## Protein argonaute-2 (AGO2) in Drosophila melanogaster [Q9VUQ5]

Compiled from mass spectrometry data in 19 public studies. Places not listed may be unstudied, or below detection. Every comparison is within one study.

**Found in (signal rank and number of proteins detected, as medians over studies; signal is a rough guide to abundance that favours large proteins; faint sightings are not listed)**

- S2R+ cells; rank 88 of 4200 (1 study)
- testis; rank 1400 of 5700 (1 study)
- head; rank 1500 of 4600 (4 studies, 470 to 2700)
- S2 cells; rank 880 of 1400 (1 study)
- male accessory gland; rank 1000 of 1600 (1 study)
- prepupa; rank 2300 of 6900 (1 study)
- flight muscle; rank 1300 of 2200 (1 study)
- preblastoderm embryo extract; rank 1600 of 2500 (1 study)
- whole body; rank 2300 of 4900 (2 studies, 2000 to 2500)
- larva; rank 2400 of 5100 (2 studies)

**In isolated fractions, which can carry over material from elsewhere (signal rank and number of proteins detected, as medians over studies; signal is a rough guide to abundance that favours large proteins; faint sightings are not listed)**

- S2 cells, lipid droplets; rank 75 of 4100 (1 study)
- ovarian somatic cells, chromatin; rank 57 of 690 (1 study)
- L2-4 cells, chromatin; rank 190 of 3400 (1 study)
- Kc167 cells, nucleus; rank 430 of 3600 (1 study)
- L2-4 cells, cytoplasm; rank 790 of 3300 (1 study)
- L2-4 cells, soluble nuclear extract; rank 990 of 3800 (1 study)
- L2-4 cells, membranes; rank 1100 of 3900 (1 study)

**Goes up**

- P. entomophila infection (16 h) vs uninfected [dissected guts of adult female Drosophila melanogaster]: 1.5x (n=5)
- salm knockdown vs wild type [indirect flight muscles of adult Drosophila melanogaster]: 2.3x (n=2)
- Lsp2 knockdown vs control [Drosophila melanogaster prepupae]: 1.6x (n=6)